GLYMA_04G226500 Large ribosomal subunit protein uL6 alpha-beta domain-containing protein in Glycine max

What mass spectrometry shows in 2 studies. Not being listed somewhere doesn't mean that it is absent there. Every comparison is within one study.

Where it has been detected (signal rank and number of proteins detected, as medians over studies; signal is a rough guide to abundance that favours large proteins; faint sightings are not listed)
• miso (microbial community with Glycine max) — #670 of 1200 (1 study)
• alternative protein food — #1300 of 4300 (1 study)
• tofu — #850 of 1300 (1 study)